Dmel\CG4752 FI03324p in Drosophila melanogaster

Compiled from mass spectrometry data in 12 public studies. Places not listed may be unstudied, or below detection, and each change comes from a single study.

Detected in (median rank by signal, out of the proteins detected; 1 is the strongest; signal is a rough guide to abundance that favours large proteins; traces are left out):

- S2R+ cells; no. 740 of 4200 (1 study)
- prepupa; no. 1100 of 6900 (1 study)
- larva; no. 1100 of 5100 (2 studies, 950 to 1200)
- whole body; no. 1100 of 4300 (2 studies, 840 to 1400)
- midgut; no. 700 of 1400 (2 studies, 470 to 930)
- testis; no. 1900 of 5700 (1 study)
- head; no. 1900 of 5300 (3 studies, 1900 to 2000)
- flight muscle; no. 1400 of 2200 (1 study)

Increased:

- fat body of third instar Drosophila melanogaster larvae | POLγ exonuclease-deficient mtDNA mutator vs tamas wild-type control | 2× (n=4)
- Drosophila melanogaster prepupae | Lsp2 knockdown vs control | 1.7× (n=6)

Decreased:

- indirect flight muscles of adult Drosophila melanogaster | salm knockdown vs wild type | 1.9× (n=2)

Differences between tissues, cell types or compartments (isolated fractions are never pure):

- Drosophila melanogaster | jump muscle vs flight muscle | 1.4× lower (n=2)